UQCC3, Ubiquinol-cytochrome-c reductase complex assembly factor 3, Homo sapiens

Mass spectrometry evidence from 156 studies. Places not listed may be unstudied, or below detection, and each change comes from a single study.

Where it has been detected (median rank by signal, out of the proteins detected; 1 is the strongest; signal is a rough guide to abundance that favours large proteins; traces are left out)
- temporal artery	no. 940 of 4200 (1 study)
- occipital artery	no. 960 of 4200 (1 study)
- heart	no. 1200 of 4200 (1 study)
- 2-cell embryo	no. 1900 of 6100 (1 study)
- colon goblet cells	no. 2100 of 6800 (1 study)
- interventricular septum	no. 2000 of 5400 (1 study)
- SK-BR-3 cells	no. 1800 of 4500 (2 studies, 1000 to 2700)
- germinal vesicle oocytes	no. 2200 of 6000 (1 study)
- jejunal enterocytes	no. 2300 of 6200 (1 study)
- MCF-7 cells	no. 2600 of 7400 (5 studies, 1300 to 3600)
- pluripotent stem cells	no. 2300 of 5600 (1 study)
- kidney	no. 2500 of 6400 (1 study)
- colon organoids	no. 2800 of 7500 (1 study)
- A431 cells	no. 2600 of 6200 (2 studies, 1000 to 4100)
- HSC-6 cells	no. 1900 of 3200 (1 study)
- PC-3 cells	no. 3000 of 7600 (3 studies, 2100 to 5300)
- SEM cells	no. 3100 of 8100 (1 study)
- HCT116 cells	no. 3100 of 7600 (6 studies, 330 to 6800)
- H460 cells	no. 2900 of 6500 (1 study)
- left ventricle	no. 2600 of 5000 (3 studies, 2600 to 3500)
- HEK293T cells	no. 3200 of 7100 (8 studies, middle half 2300 to 4200)
- heart left ventricle	no. 3100 of 6800 (2 studies, 2600 to 3600)
- transplanted colon organoids	no. 2600 of 4700 (1 study)
- cultured adipocytes	no. 2900 of 6000 (1 study)
- colorectal tumor	no. 3800 of 10000 (1 study)
- cardiac organoids	no. 3100 of 6600 (1 study)
- MIA PaCa-2 cells	no. 3600 of 8600 (1 study)
- RH36 cells	no. 2600 of 4300 (1 study)
- head and neck squamous cell carcinoma tumor	no. 3800 of 9200 (1 study)
- K562 cells	no. 3600 of 7700 (5 studies, 620 to 5000)
- NCI-H292 cells	no. 3200 of 6000 (1 study)
- HEK293 cells	no. 3500 of 7200 (11 studies, middle half 2900 to 4600)
- prostate cancer organoids	no. 3500 of 7100 (1 study)
- Huh7 cells	no. 3800 of 8200 (5 studies, 2400 to 7600)
- CD4+ T cells	no. 3800 of 7700 (2 studies, 3500 to 4000)
- liver	no. 3000 of 5000 (4 studies, 2100 to 4500)
- SW480 cells	no. 3800 of 7900 (5 studies, 1400 to 5400)
- H1299 cells	no. 3700 of 7500 (2 studies, 3600 to 3900)
- OECM-1 cells	no. 3600 of 6700 (1 study)
- HSMM-C3 cells	no. 2800 of 4100 (1 study)
- lung adenocarcinoma cells	no. 3700 of 7100 (2 studies, 2100 to 5400)
- HT-1080 cells	no. 3200 of 5000 (1 study)
- iPSC-derived macrophages	no. 4300 of 9100 (1 study)
- HT-29 cells	no. 4400 of 9400 (2 studies, 4000 to 4800)
- A549 cells	no. 4100 of 8100 (5 studies, 2800 to 4700)
- SK-MEL-239 cells	no. 3100 of 4700 (1 study)
- PEO1 cells	no. 3700 of 6300 (1 study)
- jejunal enteroids	no. 3800 of 6700 (1 study)
- induced pluripotent stem cells	no. 4100 of 7800 (5 studies, 700 to 5400)
- T-REx-293 cells	no. 3400 of 5200 (1 study)
- LNCaP cells	no. 4400 of 8800 (1 study)
- neural stem cells	no. 4300 of 8400 (2 studies, 4100 to 4400)
- HMC3 cells	no. 4200 of 8100 (2 studies, 3500 to 5000)
- gastric cancer cell lines	no. 4100 of 7500 (1 study)
- skin tumor	no. 3800 of 6500 (1 study)
- mammary xenograft tumor (Homo sapiens with Mus musculus)	no. 4300 of 8100 (1 study)
- iPSC-derived cardiomyocytes	no. 4400 of 8500 (2 studies, 4000 to 4800)
- SW620 cells	no. 4000 of 6800 (1 study)
- jejunal mucosa	no. 3900 of 6400 (1 study)
- HepG2 cells	no. 4500 of 8200 (5 studies, 3600 to 5200)
- peripheral blood AML blasts	no. 3700 of 5500 (1 study)
- UM-UC-3 cells	no. 3500 of 5200 (1 study)
- patient-derived tumoroids	no. 4000 of 6600 (1 study)
- DLD-1 cells	no. 4800 of 9300 (2 studies, 4100 to 5500)
- Ramos cells	no. 4000 of 6600 (1 study)
- MCF10A cells	no. 4300 of 7300 (4 studies, 2100 to 4900)
- PANC-1 cells	no. 4500 of 7800 (3 studies, 2300 to 4900)
- Flp-In 293 cells	no. 4500 of 7700 (1 study)
- fibroblasts	no. 4500 of 7600 (1 study)
- luminal progenitor cells	no. 4000 of 5800 (1 study)
- MDA-MB-468 cells	no. 5400 of 11000 (1 study)
- KM12C cells	no. 4300 of 6800 (1 study)
- U2OS cells	no. 4900 of 8800 (2 studies, 4600 to 5200)
- soleus muscle	no. 4000 of 5800 (1 study)
- MDA-MB-231 cells	no. 5100 of 9300 (3 studies, 4400 to 5600)
- kidney cortex	no. 4200 of 6200 (1 study)
- LP-1 cells	no. 4800 of 8100 (1 study)
- ovarian tumor	no. 4800 of 8100 (2 studies, 4700 to 5000)
- SH-SY5Y cells	no. 4800 of 7700 (2 studies, 3900 to 5700)
- MelJuSo cells	no. 4500 of 6700 (1 study)
- HEK293 Flp-In cells	no. 5100 of 8400 (1 study)
- OPM-2 cells	no. 5000 of 8100 (1 study)
- SW1463 cells	no. 5200 of 8600 (1 study)
- NCI-H660 cells	no. 5500 of 9500 (1 study)
- KM12SM cells	no. 4600 of 6700 (1 study)
- HAP1 cells	no. 5100 of 7600 (5 studies, 2600 to 6000)
- LS180 cells	no. 6700 of 11000 (1 study)
- SK-MEL-28 cells	no. 7400 of 11000 (1 study)

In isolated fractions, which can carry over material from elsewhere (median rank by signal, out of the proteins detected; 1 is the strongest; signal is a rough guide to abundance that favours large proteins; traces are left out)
- HCT116 cells, mitochondria	no. 440 of 2700 (1 study)
- SW480 cells, culture medium	no. 910 of 5100 (1 study)

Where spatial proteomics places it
- mitochondrion	NCI-H1568 cells, NCI-H1975 cells, NCI-H2009 cells, liver, HEK293 cells

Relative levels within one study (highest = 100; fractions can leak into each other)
- HCC1419 cells 100, MCF7 cells 49, T47D cells 46, CAL-51 cells 40, down to MDA-MB-157 cells 33
- SK-MEL-3 cells 100, RPMI-7951 cells 63, SH-4 cells 58, SK-MEL-1 cells 45, down to A375 cells 29
- HuH-1 cells 100, PH5CH hepatocytes 81, HLE cells 70, Hep3B cells 69, down to SNU-387 cells 9
- HuH-1 cells 100, PH5CH cells 81, PH5CM-LTb1 cells 70, HLE cells 70, down to SNU-387 cells 9
- NCI-H1437 cells culture medium 100, NCI-H1975 cells culture medium 28
- fractions of MDA-MB-231 cells: blebbisomes 100, motile vesicles 92

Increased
- frontal cortex tissue homogenates from human donors | cerebral amyloid angiopathy vs non-demented controls (Braak 0-3) | 1.7× (n=5)
- human HCT116 cells with auxin-inducible degron-tagged UPF1 | auxin-induced UPF1 depletion (18 h) vs DMSO | 2× (n=5)
- proliferative early-passage human IMR90 lung fibroblasts | Inflachromene (5 days) vs untreated | quantified only in Inflachromene (n=3)
- human Ff-I01 iPSCs differentiated into hepatocyte-like cells in 2D culture | day 13 of differentiation vs day 0 iPSCs | 1.4× (n=3)
- human Ff-I01 iPSCs differentiated into hepatocyte-like cells in 2D culture | day 17 of differentiation vs day 0 iPSCs | 2.4× (n=2)
- human Ff-I01 iPSCs differentiated into hepatocyte-like cells in 2D culture | day 21 of differentiation vs day 0 iPSCs | 1.6× (n=3)
- human LM3 hepatocellular carcinoma cells | MALAT1 knockdown vs negative control | quantified only in MALAT1 knockdown (n=3)
- human MIA PaCa-2 pancreatic cancer cells | hydroxychloroquine vs water control | quantified only in HCQ (n=3)
- PMA-differentiated human THP-1 macrophages | MVA infection (12 h) vs mock-infected (12 h) | 1.4× (n=2)
- PMA-differentiated human THP-1 macrophages | MVA infection with cytosine arabinoside (12 h) vs mock-infected (12 h) | 1.4× (n=2)
- human WERI-RB1 retinoblastoma cells | etoposide-resistant WERI-ETOR vs parental WERI-RB1 | 3× (n=5)

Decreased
- human A375 melanoma cells | riboflavin-deficient vs 1 µM riboflavin medium, 144 h | 1.7× (n=5)
- human neural stem cells differentiated in culture for 14 days vs human neural stem cells in culture | 14 days of differentiation (PBS) vs undifferentiated | 2× (n=3)
- human HAP1 wild-type cells | IFNγ vs untreated | 3.4× (n=3)
- human HEK293 Flp-In T-REx cells with tetracycline-induced KRAS-APEX2 fusion | KRAS G13D vs wild-type KRAS expression | 1.5× (n=3)
- human HEK293 cells | COX6B1 knockout vs wild type | 2× (n=3)
- human HEK293 cells | ATP5F1B knockout vs wild type | 1.6× (n=3)
- human HEK293 cells | SDHA knockout vs control | 1.6× (n=3)
- human HEK293T cells | chronic heat stress 39 °C for 4 days vs 37 °C, Hsp90α knockout | 4.1× (n=3)
- human HEK293T cells | chronic heat stress 39 °C for 4 days vs 37 °C, Hsp90β knockout | 2.1× (n=3)
- human HEK293T cells | MG132 vs DMSO in complete medium | 3× (n=4)
- human HEK293T cells | MLN4924 vs DMSO in complete medium | 2.1× (n=4)
- human HEK293T cells | MG132 vs DMSO in cysteine-free medium | 3.6× (n=4)
- human HEK293T cells | MLN4924 vs DMSO in cysteine-free medium | 3.3× (n=4)
- human hiPSC-derived Ngn2-induced neurons vs human hiPSCs | Ngn2-induced neurons (18 days) vs hiPSCs | 25× (n=2)
- human iPSC-derived cells carrying doxycycline-inducible NGN2, cultured feeder-free | day 7 of neuronal induction vs undifferentiated iPSCs | 5.3× (n=3)
- human iPSC-derived cells carrying doxycycline-inducible NGN2, cultured feeder-free | day 14 of neuronal induction vs undifferentiated iPSCs | 6.2× (n=3)
- human Ff-I01 iPSCs differentiated into hepatocyte-like cells in 2D culture | day 4 of differentiation vs day 0 iPSCs | 1.8× (n=2)
- human MCF7 breast cancer cells | long-term estrogen deprivation vs parental regular medium | 1.5× (n=3)
- human MDA-MB-231 breast cancer cells | palbociclib (7 days) vs DMSO, in serum-containing medium | 2.6× (n=2)
- human MDA-MB-231 breast cancer cells | palbociclib (7 days) vs DMSO, serum-free medium for the last 24 h | 1.4× (n=3)
- human ReNcell neural stem cells differentiated into neurons | day 8 vs day 0 of neuronal induction, 2D culture | 1.4× (n=2)
- human ReNcell neural stem cells differentiated into neurons | day 18 vs day 0 of neuronal induction, 3D culture | 2× (n=2)
- human SK-ES-1 Ewing sarcoma cells with doxycycline-inducible EWSR1-FLI1 shRNA | doxycycline-induced EWSR1-FLI1 knockdown vs untreated | 1.8× (n=3)
- human SW620 colorectal adenocarcinoma cells vs human SW480 colorectal adenocarcinoma cells | SW620 vs SW480 cells | 1.4× (n=3)

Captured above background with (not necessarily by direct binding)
- GFP-Trap pull-downs from human HEK293 cells overexpressing EGFP-tagged constructs | EGFP-MAST1 truncation mast27 pull-down vs EGFP alone | quantified only in MAST1 trunc 27 (n=3)
- GFP-Trap pull-downs from human HEK293 cells overexpressing EGFP-tagged constructs | EGFP-MAST1 truncation mast168 pull-down vs EGFP alone | quantified only in MAST1 trunc 168 (n=3)
- anti-FLAG pull-downs from mitochondria of human HEK293T cells | TOMM22-FLAG pull-down vs empty vector pull-down | 2.3× (n=4)

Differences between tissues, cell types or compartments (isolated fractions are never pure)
- Homo sapiens | HepG2 cells vs PH5CH hepatocytes | 1.5× lower (n=3)
- Homo sapiens skeletal muscle | type II vs type I fibers, before training | 2.8× lower (n=12)
- Homo sapiens | whole adipose tissue vs stromal vascular fraction | 2.5× higher (n=7)